== Protein changes in seedless oil palm (Elaeis guineensis) mesocarp between 95 and 185 days after pollination [1-238 of 4530] ==

Mesocarp from seedless oil palm fruits was compared between a late stage, 185 days after pollination, and an early stage, 95 days. This window spans the shift from a green, growing flesh to an oil-storing tissue rich in oleic acid. Oil is made in plastids from imported carbon, and glucose-6-phosphate and phosphoenolpyruvate are brought in by dedicated translocators.

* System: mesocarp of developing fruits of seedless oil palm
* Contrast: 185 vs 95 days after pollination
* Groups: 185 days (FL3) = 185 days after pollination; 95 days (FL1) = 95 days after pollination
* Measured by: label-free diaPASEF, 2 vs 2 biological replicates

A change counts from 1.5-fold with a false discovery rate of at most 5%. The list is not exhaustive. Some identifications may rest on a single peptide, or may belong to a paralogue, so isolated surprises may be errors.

Of 7678 proteins compared, 2384 were higher and 2146 lower in “185 days (FL3)” than in “95 days (FL1)”.

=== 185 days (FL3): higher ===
* ncbi_105052510 (XP_010931643.1 stress-related protein)  210×, 2/2 agree, q=0.0001
* ncbi_105041092 (XP_010916195.1 21 kDa protein)  140×, 2/2 agree, q=0.0001
* ncbi_105045283 (XP_010921816.1 stress-related protein)  70×, 2/2 agree, q=0.0001
* ncbi_105035858 (XP_010909866.1 alpha-galactosidase isoform X1)  63×, 2/2 agree, q=0.0001
* ncbi_105057430 (XP_010938338.1 pathogenesis-related protein 1-like isoform X2)  41×, 2/2 agree, q=0.0002
* ncbi_105046400 (XP_010923278.1 aspartic proteinase-like protein 2)  32×, 2/2 agree, q=0.007
* ncbi_105045348 (XP_010921894.1 glucan endo-1,3-beta-glucosidase)  32×, 2/2 agree, q=0.0001
* ncbi_105051762 (XP_010930664.1 glucose-6-phosphate/phosphate translocator 2, chloroplastic)  31×, 2/2 agree, q=0.0002
* ncbi_105056570 (XP_010937106.1 3-oxoacyl-[acyl-carrier-protein] synthase III, chloroplastic)  28×, 2/2 agree, q=0.0001
* ncbi_105041290 (XP_010916495.1 protein PTST, chloroplastic isoform X1)  27×, 2/2 agree, q=0.0002
* ncbi_105057434 (XP_010938341.1 pathogenesis-related protein 1)  27×, 2/2 agree, q=0.008
* ncbi_105048815 (XP_010926571.1 EG45-like domain containing protein)  26×, 2/2 agree, q=0.02
* ncbi_105043756 (XP_019705665.1 monooxygenase 2)  25×, 2/2 agree, q=0.0001
* ncbi_105037941 (XP_010911879.1 subtilisin-like protease SBT3.14)  22×, 2/2 agree, q=0.0001
* ncbi_105046355 (XP_010923226.1 phosphoenolpyruvate/phosphate translocator 1, chloroplastic)  21×, 2/2 agree, q=0.003
* ncbi_105060892 (XP_010943052.1 alpha-amylase isozyme 3D isoform X1)  20×, 2/2 agree, q=0.0001
* ncbi_105054948 (XP_010934915.1 zeta-carotene desaturase, chloroplastic/chromoplastic isoform X1)  19×, 2/2 agree, q=0.0008
* ncbi_105043164 (XP_010918908.1 persulfide dioxygenase ETHE1 homolog, mitochondrial)  18×, 2/2 agree, q=0.0002
* ncbi_105045849 (XP_010922574.1 asparagine synthetase [glutamine-hydrolyzing])  18×, 2/2 agree, q=0.0001
* ncbi_105055426 (XP_010935533.1 glutamine synthetase nodule isozyme)  17×, 2/2 agree, q=0.001
* ncbi_105057431 (XP_010938339.1 pathogenesis-related protein 1)  17×, 2/2 agree, q=0.02
* ncbi_105050031 (XP_010928184.2 aspartyl protease family protein At5g10770)  17×, 2/2 agree, q=0.0001
* ncbi_105044789 (XP_010921101.1 peroxidase 4)  16×, 2/2 agree, q=0.0001
* ncbi_105046284 (XP_019706257.1 LOW QUALITY PROTEIN: alpha-glucan phosphorylase, H isozyme)  16×, 2/2 agree, q=0.0001
* ncbi_105056682 (XP_010937277.1 sucrose synthase 2)  16×, 2/2 agree, q=0.0001
* ncbi_105048939 (XP_010926746.1 oleoyl-acyl carrier protein thioesterase, chloroplastic)  16×, 2/2 agree, q=0.0001
* ncbi_105036701 (XP_010910747.1 pathogenesis-related protein 1)  16×, 2/2 agree, q=0.0004
* ncbi_105036311 (XP_010910380.1 stress-related protein)  15×, 2/2 agree, q=0.0001
* ncbi_105037369 (XP_010911347.1 cytochrome P450 71A1)  14×, 2/2 agree, q=0.0002
* ncbi_105047533 (XP_029121103.1 plastidial pyruvate kinase 2 isoform X1)  14×, 2/2 agree, q=0.0001
* ncbi_105048931 (XP_010926734.1 LOW QUALITY PROTEIN: stearoyl-[acyl-carrier-protein] 9-desaturase, chloroplastic)  14×, 2/2 agree, q=0.0001
* ncbi_105042928 (XP_010918598.1 phosphoglucan phosphatase DSP4, amyloplastic isoform X1)  13×, 2/2 agree, q=0.0002
* ncbi_105045056 (XP_010921517.1 acetate/butyrate--CoA ligase AAE7, peroxisomal)  13×, 2/2 agree, q=0.001
* ncbi_105034980 (XP_010908653.2 crocetin glucosyltransferase 2)  13×, 2/2 agree, q=0.0005
* ncbi_105057401 (XP_010938304.1 acetate/butyrate--CoA ligase AAE7, peroxisomal)  13×, 2/2 agree, q=0.0001
* ncbi_105040966 (XP_010916034.1 trans-resveratrol di-O-methyltransferase)  13×, 2/2 agree, q=0.0001
* ncbi_105046475 (XP_010923370.1 threonine dehydratase 1 biosynthetic, chloroplastic-like)  13×, 2/2 agree, q=0.0002
* ncbi_105052943 (XP_010932230.1 plasma membrane ATPase 4)  13×, 2/2 agree, q=0.002
* ncbi_105059024 (XP_019711050.1 acetyl-coenzyme A carboxylase carboxyl transferase subunit alpha, chloroplastic)  13×, 2/2 agree, q=0.0002
* ncbi_105049670 (XP_010927705.1 stearoyl-[acyl-carrier-protein] 9-desaturase, chloroplastic-like)  13×, 2/2 agree, q=0.0003
* ncbi_105053698 (XP_010933258.1 aspartic proteinase-like protein 2)  13×, 2/2 agree, q=0.0003
* ncbi_105058319 (XP_010939499.1 uncharacterized protein LOC105058319)  13×, 2/2 agree, q=0.0001
* ncbi_105058794 (XP_019710715.1 alpha-glucan water dikinase, chloroplastic isoform X1)  12×, 2/2 agree, q=0.0001
* ncbi_105053420 (XP_010932855.1 chitinase 2)  12×, 2/2 agree, q=0.0001
* ncbi_105059117 (XP_029124503.1 ABC transporter F family member 1)  12×, 2/2 agree, q=0.0002
* ncbi_105039639 (XP_010914155.1 ribulose bisphosphate carboxylase small chain clone 512)  12×, 2/2 agree, q=0.0002
* ncbi_105049198 (XP_010927066.1 apoptosis-inducing factor homolog B)  12×, 2/2 agree, q=0.02
* ncbi_105044319 (XP_010920473.1 actin-depolymerizing factor)  12×, 2/2 agree, q=0.0004
* ncbi_105033740 (XP_010906946.1 probable serine/threonine-protein kinase WNK3 isoform X1)  12×, 2/2 agree, q=0.0008
* ncbi_105050891 (NP_001290488.1 biotin carboxylase 2, chloroplastic)  12×, 2/2 agree, q=0.0001
* ncbi_105045349 (XP_010921895.1 glucan endo-1,3-beta-glucosidase)  11×, 2/2 agree, q=0.0001
* ncbi_105046819 (XP_010923851.2 LOW QUALITY PROTEIN: threonine synthase, chloroplastic-like)  11×, 2/2 agree, q=0.0003
* ncbi_105060547 (XP_010942614.1 dicarboxylate transporter 2.1, chloroplastic)  11×, 2/2 agree, q=0.0003
* ncbi_105032462 (XP_010905218.2 F-box protein At1g55000)  11×, 2/2 agree, q=0.0009
* ncbi_105050202 (XP_010928434.1 enoyl-[acyl-carrier-protein] reductase)  11×, 2/2 agree, q=0.0001
* ncbi_105048962 (XP_010926766.1 polyphenol oxidase, chloroplastic)  11×, 2/2 agree, q=0.0001
* ncbi_105055566 (XP_010935711.1 ABC transporter F family member 1)  11×, 2/2 agree, q=0.0002
* ncbi_105038393 (XP_010912493.1 fructose-bisphosphate aldolase, chloroplastic)  10×, 2/2 agree, q=0.005
* ncbi_105049530 (XP_029121758.1 UPF0481 protein At3g47200 isoform X1)  10×, 2/2 agree, q=0.0001

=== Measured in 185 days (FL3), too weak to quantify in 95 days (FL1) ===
* ncbi_105059288 (XP_010940833.1 granule-bound starch synthase 1, chloroplastic/amyloplastic)  2/2 replicates
* ncbi_105054330 (XP_029123115.1 oleosin 16 kDa)  2/2 replicates
* ncbi_105034919 (XP_010908556.1 polygalacturonase)  2/2 replicates
* ncbi_105046381 (XP_019706153.1 laccase-6)  2/2 replicates
* ncbi_105036954 (XP_010910973.2 laccase-6-like, partial)  2/2 replicates
* ncbi_105039092 (XP_010913394.1 1-aminocyclopropane-1-carboxylate oxidase 3)  2/2 replicates
* ncbi_105037799 (XP_010911724.1 putative germin-like protein 2-1)  2/2 replicates
* ncbi_105056650 (XP_010937221.1 15-cis-phytoene desaturase, chloroplastic/chromoplastic isoform X1)  2/2 replicates
* ncbi_105060420 (XP_010942403.1 NDR1/HIN1-like protein 10)  2/2 replicates
* ncbi_105039030 (XP_010913303.2 aspartyl protease family protein At5g10770-like)  2/2 replicates
* ncbi_105039280 (XP_010913688.1 endoglucanase 6)  2/2 replicates
* ncbi_105048006 (XP_010925488.1 protein NDL1 isoform X1)  2/2 replicates
* ncbi_105044187 (XP_010920301.1 peroxygenase)  2/2 replicates
* ncbi_105060617 (XP_019701365.1 isoamylase 3, chloroplastic)  2/2 replicates
* ncbi_105044163 (XP_010920274.1 ATP sulfurylase 2)  2/2 replicates
* ncbi_105036904 (XP_010910928.1 polyphenol oxidase, chloroplastic)  2/2 replicates
* ncbi_105054001 (XP_010933669.1 acyl-acyl carrier protein thioesterase ATL3, chloroplastic isoform X1)  2/2 replicates
* ncbi_105046640 (XP_019706948.1 sister chromatid cohesion protein SCC2 isoform X1)  2/2 replicates
* ncbi_105044913 (XP_010921302.1 expansin-A10)  2/2 replicates
* ncbi_105047747 (XP_010925110.1 palmitoyl-acyl carrier protein thioesterase, chloroplastic)  2/2 replicates
* ncbi_105040520 (XP_010915379.1 hexokinase-2)  2/2 replicates
* ncbi_105042507 (XP_010918053.2 ubiquinol oxidase 2, mitochondrial)  2/2 replicates
* ncbi_105047036 (XP_010924122.1 phosphoenolpyruvate/phosphate translocator 1, chloroplastic)  2/2 replicates
* ncbi_105037726 (XP_010911660.1 cytochrome P450 71A1)  2/2 replicates
* ncbi_105046309 (XP_010923172.3 laccase-25)  2/2 replicates
* ncbi_105052330 (XP_010931404.1 uncharacterized protein LOC105052330)  2/2 replicates
* ncbi_105037358 (XP_029118287.1 cytochrome P450 71A1 isoform X2)  2/2 replicates
* ncbi_105040704 (XP_010915660.1 endoglucanase 19)  2/2 replicates
* ncbi_105040940 (XP_029119167.1 nicotianamine aminotransferase A isoform X1)  2/2 replicates
* ncbi_109504815 (XP_029116410.1 isoamylase 3, chloroplastic isoform X1)  2/2 replicates
* ncbi_105043407 (XP_010919241.1 probable methyltransferase PMT15)  2/2 replicates
* ncbi_105040700 (XP_010915654.1 long chain acyl-CoA synthetase 4 isoform X1)  2/2 replicates
* ncbi_105060616 (XP_029116385.1 protein ACTIVITY OF BC1 COMPLEX KINASE 7, chloroplastic)  2/2 replicates
* ncbi_105037188 (XP_010911182.1 putative germin-like protein 2-1)  2/2 replicates
* ncbi_105043755 (XP_010919743.1 monooxygenase 2)  2/2 replicates
* ncbi_105043247 (XP_010919020.1 uncharacterized protein LOC105043247)  2/2 replicates
* ncbi_105049265 (XP_029121632.1 cycloartenol Synthase isoform X1)  2/2 replicates
* ncbi_105043153 (XP_010918888.1 protein CHROMATIN REMODELING 20 isoform X1)  2/2 replicates
* ncbi_105059701 (XP_010941422.1 catalase isozyme B)  2/2 replicates
* ncbi_105053001 (XP_019709009.1 uncharacterized protein LOC105053001 isoform X1)  2/2 replicates
* ncbi_105051361 (XP_010930055.1 uncharacterized protein LOC105051361)  2/2 replicates
* ncbi_105054484 (XP_010934315.1 germin-like protein 3-8)  2/2 replicates
* ncbi_105054659 (XP_010934533.1 GDP-mannose 4,6 dehydratase 1)  2/2 replicates
* ncbi_105037638 (XP_010911581.1 hevamine-A)  2/2 replicates
* ncbi_105032448 (XP_010905205.1 stearoyl-[acyl-carrier-protein] 9-desaturase, chloroplastic-like)  2/2 replicates
* ncbi_105060163 (XP_010942074.1 phospholipase D alpha 1)  2/2 replicates
* ncbi_105059158 (XP_010940681.1 CLIP-associated protein)  2/2 replicates
* ncbi_105053162 (XP_010932521.2 LOW QUALITY PROTEIN: receptor protein kinase TMK1-like)  2/2 replicates
* ncbi_105050654 (XP_010929058.1 protein ACTIVITY OF BC1 COMPLEX KINASE 7, chloroplastic)  2/2 replicates
* ncbi_105048286 (XP_010925851.1 chloroplast processing peptidase isoform X1)  2/2 replicates
* ncbi_105046049 (XP_010922838.1 ethanolamine-phosphate cytidylyltransferase)  2/2 replicates
* ncbi_105034480 (XP_029117478.1 protein root UVB sensitive 5 isoform X1)  2/2 replicates
* ncbi_105053153 (XP_029122865.1 flavonoid 3',5'-hydroxylase-like)  2/2 replicates
* ncbi_105047182 (XP_010924297.1 glucose-1-phosphate adenylyltransferase large subunit 1)  2/2 replicates
* ncbi_105034557 (XP_010908072.2 LOW QUALITY PROTEIN: phosphoenolpyruvate carboxykinase (ATP)-like)  2/2 replicates
* ncbi_105057316 (XP_010938205.1 homocysteine S-methyltransferase 2 isoform X1)  2/2 replicates
* ncbi_105045457 (XP_010922039.1 tubulin beta-5 chain)  2/2 replicates
* ncbi_105040918 (XP_010915972.1 soluble starch synthase 1, chloroplastic/amyloplastic isoform X1)  2/2 replicates
* ncbi_105058598 (XP_010939869.1 3-oxoacyl-[acyl-carrier-protein] synthase II, chloroplastic isoform X1)  2/2 replicates
* ncbi_105042172 (XP_029119503.1 exocyst complex component SEC15A)  2/2 replicates

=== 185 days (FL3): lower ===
* ncbi_105032174 (XP_010904844.1 chlorophyll a-b binding protein of LHCII type 1)  220×, 2/2 agree, q=0.0001
* ncbi_105048206 (XP_010925743.1 50S ribosomal protein L12, chloroplastic)  83×, 2/2 agree, q=0.0001
* ncbi_105044287 (XP_010920409.1 uncharacterized protein LOC105044287)  73×, 2/2 agree, q=0.001
* ncbi_105055699 (XP_010935934.1 uncharacterized protein LOC105055699)  55×, 2/2 agree, q=0.005
* ncbi_105047072 (XP_010924166.1 oxygen-evolving enhancer protein 1, chloroplastic)  50×, 2/2 agree, q=0.0002
* ncbi_105033267 (XP_010906298.3 subtilisin-like protease SBT1.2, partial)  48×, 2/2 agree, q=0.0001
* ncbi_105044288 (XP_010920410.1 23 kDa jasmonate-induced protein)  45×, 2/2 agree, q=0.0002
* ncbi_105051744 (XP_010930636.1 psbP domain-containing protein 4, chloroplastic)  36×, 2/2 agree, q=0.0006
* ncbi_105037772 (XP_010911698.1 subtilisin-like protease SBT1.7)  33×, 2/2 agree, q=0.0001
* ncbi_105044895 (XP_010921279.1 uncharacterized protein At5g39570)  33×, 2/2 agree, q=0.003
* ncbi_105061550 (XP_010943940.3 BURP domain-containing protein 6)  32×, 2/2 agree, q=0.0002
* ncbi_105051990  32×, 2/2 agree, q=0.0001
* ncbi_105050571 (XP_010928956.1 heme-binding-like protein At3g10130, chloroplastic)  31×, 2/2 agree, q=0.0001
* ncbi_105058599 (XP_010939872.1 peroxiredoxin Q, chloroplastic)  31×, 2/2 agree, q=0.001
* ncbi_105040509 (XP_010915365.1 acid phosphatase 1)  31×, 2/2 agree, q=0.0001
* ncbi_105043039 (XP_029117373.1 uncharacterized protein LOC105043039)  29×, 2/2 agree, q=0.0003
* ncbi_105047772 (XP_010925147.1 subtilisin-like protease SBT1.7)  28×, 2/2 agree, q=0.0008
* ncbi_105041223 (XP_010916393.1 endonuclease 4)  27×, 2/2 agree, q=0.0003
* ncbi_105037434 (XP_010911401.1 Bowman-Birk type trypsin inhibitor)  26×, 2/2 agree, q=0.0001
* ncbi_105050712 (XP_010929132.1 temperature-induced lipocalin-1)  25×, 2/2 agree, q=0.0001
* ncbi_105033023 (XP_010905956.1 ATP synthase subunit delta, chloroplastic)  24×, 2/2 agree, q=0.0004
* ncbi_105048549 (XP_010926191.1 uncharacterized protein LOC105048549)  23×, 2/2 agree, q=0.0002
* ncbi_105042312 (XP_010917767.1 BURP domain-containing protein 6)  22×, 2/2 agree, q=0.0001
* ncbi_105059862 (XP_010941636.1 protein PHLOEM PROTEIN 2-LIKE A1)  22×, 2/2 agree, q=0.0002
* ncbi_105048620 (XP_010926280.1 annexin D2)  20×, 2/2 agree, q=0.0001
* ncbi_105058405 (XP_010939631.1 annexin D1)  20×, 2/2 agree, q=0.0001
* ncbi_105057551 (XP_029124043.1 universal stress protein PHOS34)  20×, 2/2 agree, q=0.0001
* ncbi_105037281 (XP_010925147.1 subtilisin-like protease SBT1.7)  19×, 2/2 agree, q=0.0001
* ncbi_105036879 (XP_010910904.2 subtilisin-like protease SBT1.7)  19×, 2/2 agree, q=0.0001
* ncbi_105042875 (XP_010918528.1 salutaridine reductase isoform X1)  18×, 2/2 agree, q=0.0002
* ncbi_105059301 (XP_010940856.1 uncharacterized protein LOC105059301)  18×, 2/2 agree, q=0.0002
* ncbi_105045057 (XP_010921519.1 uncharacterized protein LOC105045057)  18×, 2/2 agree, q=0.0003
* ncbi_105055118 (XP_010935142.3 LOW QUALITY PROTEIN: basic blue protein)  17×, 2/2 agree, q=0.0002
* ncbi_105054092 (XP_010933801.1 mavicyanin)  17×, 2/2 agree, q=0.002
* ncbi_105045220 (XP_010921717.1 superoxide dismutase)  17×, 2/2 agree, q=0.0001
* ncbi_105050482 (XP_019708027.1 protein EMSY-LIKE 3 isoform X3)  17×, 2/2 agree, q=0.002
* ncbi_105048763 (XP_010926512.1 uncharacterized protein LOC105048763 isoform X1)  17×, 2/2 agree, q=0.0007
* ncbi_105057625 (XP_010938585.1 annexin D3)  16×, 2/2 agree, q=0.0001
* ncbi_105047941 (XP_010925395.1 17.3 kDa class II heat shock protein)  15×, 2/2 agree, q=0.0001
* ncbi_105033080 (XP_010906036.1 histone H1)  15×, 2/2 agree, q=0.0002
* ncbi_105043923 (XP_010919953.1 subtilisin-like protease SBT1.7)  15×, 2/2 agree, q=0.0001
* ncbi_105038544 (XP_010912687.1 cytochrome c)  15×, 2/2 agree, q=0.003
* ncbi_105033131 (XP_010906112.1 thaumatin-like protein 1)  14×, 2/2 agree, q=0.0007
* ncbi_105035941 (XP_010909959.1 thylakoid lumenal 16.5 kDa protein, chloroplastic isoform X1)  14×, 2/2 agree, q=0.0001
* ncbi_105044967 (XP_010921390.1 LOW QUALITY PROTEIN: ABC transporter I family member 20)  14×, 2/2 agree, q=0.0002
* ncbi_105046234 (XP_029120746.1 high mobility group B protein 1)  14×, 2/2 agree, q=0.0001
* ncbi_105052292 (XP_010931363.1 cysteine-rich receptor-like protein kinase 15)  13×, 2/2 agree, q=0.0003
* ncbi_105043681 (XP_010919638.1 PLAT domain-containing protein 3)  13×, 2/2 agree, q=0.0002
* ncbi_105060437 (XP_010942432.1 UPF0603 protein Os05g0401100, chloroplastic)  13×, 2/2 agree, q=0.0002
* ncbi_105049872 (XP_029122573.1 cytochrome b6-f complex iron-sulfur subunit, chloroplastic)  13×, 2/2 agree, q=0.0001
* ncbi_105061111 (XP_010943371.1 subtilisin-like protease SBT1.2)  13×, 2/2 agree, q=0.0002
* ncbi_105056625 (XP_010937186.1 uncharacterized protein LOC105056625)  12×, 2/2 agree, q=0.0002
* ncbi_105034681 (XP_010908221.1 peroxidase 1)  12×, 2/2 agree, q=0.0002
* ncbi_105053549 (XP_010933064.1 thylakoid lumenal 29 kDa protein, chloroplastic isoform X1)  12×, 2/2 agree, q=0.001
* ncbi_105059621 (XP_010941294.1 glycine-rich protein 2)  12×, 2/2 agree, q=0.002
* ncbi_105038599 (XP_029118427.1 2-alkenal reductase (NADP(+)-dependent))  12×, 2/2 agree, q=0.0001
* ncbi_105056959 (XP_010937656.1 probable mediator of RNA polymerase II transcription subunit 37c)  12×, 2/2 agree, q=0.0003
* ncbi_114912590 (XP_010931125.1 uncharacterized protein LOC114912590)  11×, 2/2 agree, q=0.0003
* ncbi_105040256 (XP_010915013.1 subtilisin-like protease SBT1.7)  11×, 2/2 agree, q=0.001

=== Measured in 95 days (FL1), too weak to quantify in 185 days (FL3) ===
* ncbi_105058208 (XP_010939369.1 transcription termination factor MTERF6, chloroplastic/mitochondrial)  2/2 replicates
* ncbi_105044336 (XP_010920490.1 mannose-specific lectin)  2/2 replicates
* ncbi_105044074 (XP_010920172.1 trans-resveratrol di-O-methyltransferase)  2/2 replicates
* ncbi_105051572 (XP_010930383.1 chlorophyll a-b binding protein CP26, chloroplastic)  2/2 replicates
* ncbi_105049730 (XP_010927772.1 light-regulated protein, chloroplastic)  2/2 replicates
* ncbi_105046981 (XP_010924043.1 chlorophyll a-b binding protein CP29.2, chloroplastic)  2/2 replicates
* ncbi_105054692 (XP_010934565.1 probable linoleate 9S-lipoxygenase 5)  2/2 replicates
* ncbi_105032043 (XP_019701706.1 oxygen-evolving enhancer protein 2, chloroplastic)  2/2 replicates
* ncbi_105052408 (XP_010931512.1 oxygen-evolving enhancer protein 3-2, chloroplastic)  2/2 replicates
* ncbi_105041203 (XP_010916368.1 ribulose bisphosphate carboxylase small chain, chloroplastic)  2/2 replicates
* ncbi_105040716 (XP_010915675.1 rhodanese-like domain-containing protein 4, chloroplastic)  2/2 replicates
* ncbi_105033408 (XP_010906487.1 chlorophyll a-b binding protein 6, chloroplastic)  2/2 replicates
* ncbi_105046752 (XP_029120880.1 LOW QUALITY PROTEIN: photosystem I reaction center subunit III, chloroplastic)  2/2 replicates
* ncbi_105040670 (XP_010915619.1 protein trichome birefringence-like 40)  2/2 replicates
* ncbi_12079462 (YP_006073100.1 photosystem II CP43 chlorophyll apoprotein)  2/2 replicates
* ncbi_105055013 (XP_010935005.1 photosystem I reaction center subunit II, chloroplastic)  2/2 replicates
* ncbi_105046700 (XP_010923661.1 photosystem I reaction center subunit psaK, chloroplastic)  2/2 replicates
* ncbi_105036907 (XP_010910930.1 mannose-specific lectin-like)  2/2 replicates
* ncbi_105036218 (XP_010910285.1 serine carboxypeptidase-like 35)  2/2 replicates
* ncbi_105044080 (XP_019705398.1 ferredoxin--NADP reductase, leaf isozyme, chloroplastic)  2/2 replicates
* ncbi_105033803 (XP_010907028.1 UDP-glycosyltransferase 86A1)  2/2 replicates
* ncbi_105038164 (XP_010912178.1 lamin-like protein)  2/2 replicates
* ncbi_105034997 (XP_010908676.1 alpha-humulene synthase isoform X1)  2/2 replicates
* ncbi_105038508 (XP_010912634.1 dirigent protein 2)  2/2 replicates
* ncbi_105058393 (XP_010939618.1 chlorophyll a-b binding protein CP24 10A, chloroplastic)  2/2 replicates
* ncbi_105033747 (XP_010906959.1 oxygen-evolving enhancer protein 2, chloroplastic)  2/2 replicates
* ncbi_105060861 (XP_010943013.1 probable carboxylesterase 12)  2/2 replicates
* ncbi_105048275 (XP_029121345.1 LOW QUALITY PROTEIN: BURP domain-containing protein 3)  2/2 replicates
* ncbi_105056599 (XP_010937155.3 subtilisin-like protease SBT1.2)  2/2 replicates
* ncbi_105042708 (XP_010918305.1 small heat shock protein, chloroplastic)  2/2 replicates
* ncbi_105037935 (XP_010911871.1 photosystem II 22 kDa protein, chloroplastic)  2/2 replicates
* ncbi_109505632 (XP_019704716.1 non-specific lipid-transfer protein 2)  2/2 replicates
* ncbi_105043122 (XP_010918840.1 photosystem I reaction center subunit IV B, chloroplastic)  2/2 replicates
* ncbi_105044241 (XP_010920369.1 photosystem I reaction center subunit VI, chloroplastic)  2/2 replicates
* ncbi_12079476 (YP_006073130.1 photosystem II CP47 chlorophyll apoprotein)  2/2 replicates
* ncbi_105050039 (XP_010928197.1 photosystem I reaction center subunit V, chloroplastic)  2/2 replicates
* ncbi_105046370 (XP_010923239.1 ribulose bisphosphate carboxylase/oxygenase activase 2, chloroplastic isoform X1)  2/2 replicates
* ncbi_105032321 (XP_010905042.1 chlorophyll a-b binding protein 13, chloroplastic)  2/2 replicates
* ncbi_105037980 (XP_010911928.1 36.4 kDa proline-rich protein)  2/2 replicates
* ncbi_105045973 (XP_010922734.1 non-specific lipid-transfer protein 1)  2/2 replicates
* ncbi_105055632 (XP_010935831.1 probable xyloglucan endotransglucosylase/hydrolase protein 32)  2/2 replicates
* ncbi_105056050 (XP_010936415.1 uncharacterized protein LOC105056050)  2/2 replicates
* ncbi_105055645 (XP_010935853.1 probable aquaporin PIP1-2)  2/2 replicates
* ncbi_105032994 (XP_010905907.1 chlorophyll a-b binding protein CP24 10A, chloroplastic-like)  2/2 replicates
* ncbi_105041257 (XP_010916441.1 16.9 kDa class I heat shock protein 2)  2/2 replicates
* ncbi_105047471 (XP_010924703.1 probable LRR receptor-like serine/threonine-protein kinase At1g53430 isoform X1)  2/2 replicates
* ncbi_105048987 (XP_019707144.1 non-specific lipid transfer protein GPI-anchored 1 isoform X1)  2/2 replicates
* ncbi_105048270 (XP_019707552.1 BURP domain-containing protein 6)  2/2 replicates
* ncbi_105046244 (XP_010923076.1 30S ribosomal protein S31, chloroplastic)  2/2 replicates
* ncbi_105058407 (XP_010939633.1 uncharacterized protein LOC105058407)  2/2 replicates
* ncbi_105059363 (XP_010940938.1 histone H1)  2/2 replicates
* ncbi_105053206 (XP_010932593.1 HMG-Y-related protein A)  2/2 replicates
* ncbi_105055554 (XP_010935694.1 early light-induced protein 1, chloroplastic isoform X1)  2/2 replicates
* ncbi_105048687 (XP_010926397.1 chlorophyll a-b binding protein of LHCII type 1)  2/2 replicates
* ncbi_105056620 (XP_010937179.1 chlorophyll a-b binding protein 4, chloroplastic)  2/2 replicates
* ncbi_105046587 (XP_029120827.1 early light-induced protein 1, chloroplastic isoform X1)  2/2 replicates
* ncbi_105054179 (XP_019705670.1 uncharacterized protein At4g38062)  2/2 replicates
* ncbi_105036918 (XP_010910942.1 chlorophyll a-b binding protein CP26, chloroplastic)  2/2 replicates
* ncbi_105041260 (XP_010916445.1 16.9 kDa class I heat shock protein 2)  2/2 replicates
* ncbi_105036952 (XP_010910970.1 small heat shock protein, chloroplastic)  2/2 replicates

Several rising proteins point to a supply of carbon into plastids for oil and starch synthesis. They include glucose-6-phosphate/phosphate and phosphoenolpyruvate/phosphate translocators, 3-oxoacyl-ACP synthases III and I, oleoyl-ACP thioesterase, sucrose synthase and granule-bound starch synthase. Phytoene and zeta-carotene desaturases also rise, consistent with carotenoid build-up in ripening palm fruit, while photosynthetic proteins fall or are not detected.